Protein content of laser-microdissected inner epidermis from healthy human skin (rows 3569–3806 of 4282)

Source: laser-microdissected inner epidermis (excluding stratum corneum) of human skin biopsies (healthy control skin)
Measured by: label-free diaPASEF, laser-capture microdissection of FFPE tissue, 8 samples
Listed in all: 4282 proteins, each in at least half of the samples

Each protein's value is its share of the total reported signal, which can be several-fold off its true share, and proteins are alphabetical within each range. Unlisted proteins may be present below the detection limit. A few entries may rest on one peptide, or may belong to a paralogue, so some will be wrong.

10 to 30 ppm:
gene_name	protein
ABHD6	Monoacylglycerol lipase ABHD6
ABLIM2	Actin-binding LIM protein 2
ACSL3	Fatty acid CoA ligase Acsl3
ADAM10	Disintegrin and metalloproteinase domain-containing protein 10
ADO	2-aminoethanethiol dioxygenase
AGTRAP	Type-1 angiotensin II receptor-associated protein
AKAP9	A-kinase anchor protein 9
AKT2	RAC-beta serine/threonine-protein kinase
ALKBH4	Alpha-ketoglutarate-dependent dioxygenase alkB homolog 4
ANAPC1	Anaphase-promoting complex subunit 1
ARFIP2	Arfaptin-2
ARHGAP32	Rho GTPase-activating protein 32
ARMT1	Damage-control phosphatase ARMT1
ARSA	Arylsulfatase A
ASNS	Asparagine synthetase [glutamine-hydrolyzing]
BABAM2	BRISC and BRCA1-A complex member 2
BMS1	Ribosome biogenesis protein BMS1 homolog
BRCC3	Lys-63-specific deubiquitinase BRCC36
BTAF1	TATA-binding protein-associated factor 172
C12orf57	Protein C10
C8orf82	UPF0598 protein C8orf82
C9orf78	Splicing factor C9orf78
CAB39L	Calcium-binding protein 39-like
CADM1	Cell adhesion molecule 1
CALCOCO1	Calcium-binding and coiled-coil domain-containing protein 1
CASP4	Caspase-4
CASP6	Caspase-6
CCDC86	Coiled-coil domain-containing protein 86
CCDC90B	Coiled-coil domain-containing protein 90B, mitochondrial
CD58	Lymphocyte function-associated antigen 3
CD63	CD63 antigen
CD81	CD81 antigen
CDH3	Cadherin-3
CDK9	Cyclin-dependent kinase 9
CHAMP1	Chromosome alignment-maintaining phosphoprotein 1
CHORDC1	Cysteine and histidine-rich domain-containing protein 1
CLEC3B	Tetranectin
CNOT6L	CCR4-NOT transcription complex subunit 6-like
COG2	Conserved oligomeric Golgi complex subunit 2
COG3	Conserved oligomeric Golgi complex subunit 3
COMMD5	COMM domain-containing protein 5
COMMD9	COMM domain-containing protein 9
COMTD1	Catechol O-methyltransferase domain-containing protein 1
COX7C	Cytochrome c oxidase subunit 7C, mitochondrial
CPA4	Carboxypeptidase A4
CPM	Carboxypeptidase M
CTCF	Transcriptional repressor CTCF
CTPS2	CTP synthase 2
CTSV	Cathepsin L2
DDX19B	ATP-dependent RNA helicase DDX19B
DDX20	Probable ATP-dependent RNA helicase DDX20
DGLUCY	D-glutamate cyclase, mitochondrial
DIP2A	Disco-interacting protein 2 homolog A
DMAC1	Distal membrane-arm assembly complex protein 1
DMTN	Dematin
DNAAF5	Dynein axonemal assembly factor 5
DNAJA3	DnaJ homolog subfamily A member 3, mitochondrial
DPH2	2-(3-amino-3-carboxypropyl)histidine synthase subunit 2
DPP9	Dipeptidyl peptidase 9
DPYSL3	Dihydropyrimidinase-related protein 3
DUOXA1	Dual oxidase maturation factor 1
EEF1A2	Elongation factor 1-alpha 2
EHHADH	Peroxisomal bifunctional enzyme
EIF4E2	Eukaryotic translation initiation factor 4E type 2
ELP2	Elongator complex protein 2
EMC3	ER membrane protein complex subunit 3
EP400	E1A-binding protein p400
EPHA1	Ephrin type-A receptor 1
EXOSC7	Exosome complex component RRP42
F8A1	40-kDa huntingtin-associated protein
FAM136A	Protein FAM136A
FLOT2	Flotillin-2
FRG1	Protein FRG1
FXR2	RNA-binding protein FXR2
GABARAP	Gamma-aminobutyric acid receptor-associated protein
GADD45GIP1	Large ribosomal subunit protein mL64
GALNT2	Polypeptide N-acetylgalactosaminyltransferase 2
GCFC2	Intron Large complex component GCFC2
GGACT	Gamma-glutamylaminecyclotransferase
GID8	Glucose-induced degradation protein 8 homolog
GLA	Alpha-galactosidase A
GOLPH3L	Golgi phosphoprotein 3-like
GPAA1	GPI-anchor transamidase component GPAA1
GPN1	GPN-loop GTPase 1
GRHL2	Grainyhead-like protein 2 homolog
GRWD1	Glutamate-rich WD repeat-containing protein 1
GUSB	Beta-glucuronidase
HDAC1	Histone deacetylase 1
HDHD2	Haloacid dehalogenase-like hydrolase domain-containing protein 2
HIF1AN	Hypoxia-inducible factor 1-alpha inhibitor
HNMT	Histamine N-methyltransferase
HOPX	Homeodomain-only protein
HRG	Histidine-rich glycoprotein
HYI	Putative hydroxypyruvate isomerase
IMP3	U3 small nucleolar ribonucleoprotein protein IMP3
INTS13	Integrator complex subunit 13
INTS3	Integrator complex subunit 3
IPO11	Importin-11
IRF2BP1	Interferon regulatory factor 2-binding protein 1
ITIH1	Inter-alpha-trypsin inhibitor heavy chain H1
ITM2B	Integral membrane protein 2B
KCTD1	BTB/POZ domain-containing protein KCTD1
KLC2	Kinesin light chain 2
KLF5	Krueppel-like factor 5
LACTB	Serine beta-lactamase-like protein LACTB, mitochondrial
LAMB1	Laminin subunit beta-1
LAMTOR2	Ragulator complex protein LAMTOR2
LMTK2	Serine/threonine-protein kinase LMTK2
LSM14B	Protein LSM14 homolog B
LSR	Lipolysis-stimulated lipoprotein receptor
MANF	Mesencephalic astrocyte-derived neurotrophic factor
MAPK9	Mitogen-activated protein kinase 9
MEF2D	Myocyte-specific enhancer factor 2D
METTL16	RNA N(6)-adenosine-methyltransferase METTL16
MFN1	Mitofusin-1
MFSD10	Major facilitator superfamily domain-containing protein 10
MINDY1	Ubiquitin carboxyl-terminal hydrolase MINDY-1
MMGT1	ER membrane protein complex subunit 5
MOSPD2	Motile sperm domain-containing protein 2
MRPL1	Large ribosomal subunit protein uL1m
MRPL3	Large ribosomal subunit protein uL3m
MRPL37	Large ribosomal subunit protein mL37
MRPL45	Large ribosomal subunit protein mL45
MRPL46	Large ribosomal subunit protein mL46
MST1R	Macrophage-stimulating protein receptor
MTFR1L	Mitochondrial fission regulator 1-like
NAA35	N-alpha-acetyltransferase 35, NatC auxiliary subunit
NAGLU	Alpha-N-acetylglucosaminidase
NARS2	Asparaginyl-tRNA synthetase
NLRP10	NACHT, LRR and PYD domains-containing protein 10
NOC4L	Nucleolar complex protein 4 homolog
NOL8	Nucleolar protein 8
NOSIP	Nitric oxide synthase-interacting protein
NR3C1	Glucocorticoid receptor
NRAS	GTPase NRas
NT5DC2	5'-nucleotidase domain-containing protein 2
NUDT8	Mitochondrial coenzyme A diphosphatase NUDT8
NUP37	Nucleoporin Nup37
OLFML3	Olfactomedin-like protein 3
OPA3	Optic atrophy 3 protein
ORAI1	Calcium release-activated calcium channel protein 1
OSBPL10	Oxysterol-binding protein-related protein 10
OTUD4	OTU domain-containing protein 4
PAK1	Serine/threonine-protein kinase PAK 1
PALM	Paralemmin-1
PATJ	InaD-like protein
PATL1	Protein PAT1 homolog 1
PCNX4	Pecanex-like protein 4
PDE6D	Retinal rod rhodopsin-sensitive cGMP 3',5'-cyclic phosphodiesterase subunit delta
PEX3	Peroxisomal biogenesis factor 3
PEX5	Peroxisomal targeting signal 1 receptor
PGP	Glycerol-3-phosphate phosphatase
PHACTR4	Phosphatase and actin regulator 4
PHF3	PHD finger protein 3
PIGO	GPI ethanolamine phosphate transferase 3, catalytic subunit
PLA2G4A	Cytosolic phospholipase A2
PLOD3	Multifunctional procollagen lysine hydroxylase and glycosyltransferase LH3
POGLUT1	Protein O-glucosyltransferase 1
POLR1A	DNA-directed RNA polymerase I subunit RPA1
PPAT	Amidophosphoribosyltransferase
PPP1R2	Protein phosphatase inhibitor 2
PPP1R9B	Neurabin-2
PPP2R1B	Serine/threonine-protein phosphatase 2A 65 kDa regulatory subunit A beta isoform
PPP3CB	Serine/threonine-protein phosphatase 2B catalytic subunit beta isoform
PPP4R2	Serine/threonine-protein phosphatase 4 regulatory subunit 2
PQBP1	Polyglutamine-binding protein 1
PTPRE	Receptor-type tyrosine-protein phosphatase epsilon
RAB23	Ras-related protein Rab-23
RAB33B	Ras-related protein Rab-33B
RABGAP1L	Rab GTPase-activating protein 1-like
RBM7	RNA-binding protein 7
RCN2	Reticulocalbin-2
RGS12	Regulator of G-protein signaling 12
RHOD	Rho-related GTP-binding protein RhoD
RIOX2	Ribosomal oxygenase 2
RLIG1	RNA ligase 1
RNF31	E3 ubiquitin-protein ligase RNF31
ROBO1	Roundabout homolog 1
RPAP1	RNA polymerase II-associated protein 1
RPL37	Large ribosomal subunit protein eL37
RSL24D1	Probable ribosome biogenesis protein RLP24
RSRC2	Arginine/serine-rich coiled-coil protein 2
SCYL1	N-terminal kinase-like protein
SDAD1	Protein SDA1 homolog
SDR39U1	Epimerase family protein SDR39U1
SELENOS	Selenoprotein S
SEPHS2	Selenide, water dikinase 2
SF3B5	Splicing factor 3B subunit 5
SFT2D3	Vesicle transport protein SFT2C
SHC1	SHC-transforming protein 1
SLC16A10	Monocarboxylate transporter 10
SLC25A4	ADP/ATP translocase 1
SLC35B2	Adenosine 3'-phospho 5'-phosphosulfate transporter 1
SLC44A1	Choline transporter-like protein 1
SLC4A1AP	Kanadaptin
SLMAP	Sarcolemmal membrane-associated protein
SMARCB1	SWI/SNF-related matrix-associated actin-dependent regulator of chromatin subfamily B member 1
SMYD5	Protein-lysine N-trimethyltransferase SMYD5
SNX17	Sorting nexin-17
SPRYD7	SPRY domain-containing protein 7
SRPK2	SRSF protein kinase 2
SS18	Protein SSXT
STAM	Signal transducing adapter molecule 1
STAT2	Signal transducer and activator of transcription 2
STX18	Syntaxin-18
SURF1	Surfeit locus protein 1
TCAF2	TRPM8 channel-associated factor 2
TFB1M	Dimethyladenosine transferase 1, mitochondrial
THOC3	THO complex subunit 3
THOC5	THO complex subunit 5
TIMM23	Mitochondrial import inner membrane translocase subunit Tim23
TIMMDC1	Complex I assembly factor TIMMDC1, mitochondrial
TMEM167A	Protein kish-A
TMEM179B	Transmembrane protein 179B
TMEM214	Transmembrane protein 214
TMEM40	Transmembrane protein 40
TMEM79	Transmembrane protein 79
TOPORS	E3 ubiquitin-protein ligase Topors
TOR1B	Torsin-1B
TSC2	Tuberin
TTC38	Tetratricopeptide repeat protein 38
TTR	Transthyretin
TUBB2B	Tubulin beta-2B chain
UACA	Uveal autoantigen with coiled-coil domains and ankyrin repeats
UAP1	UDP-N-acetylhexosamine pyrophosphorylase
UBE4B	Ubiquitin conjugation factor E4 B
UBTD1	Ubiquitin domain-containing protein 1
UFSP2	Ufm1-specific protease 2
UHRF2	E3 ubiquitin-protein ligase UHRF2
VPS37A	Vacuolar protein sorting-associated protein 37A
VPS8	Vacuolar protein sorting-associated protein 8 homolog
WAC	WW domain-containing adapter protein with coiled-coil
WASL	Actin nucleation-promoting factor WASL
WDR33	pre-mRNA 3' end processing protein WDR33
WDR5	WD repeat-containing protein 5
YJU2	Splicing factor YJU2
YOD1	Ubiquitin thioesterase OTU1
ZNF622	Cytoplasmic 60S subunit biogenesis factor ZNF622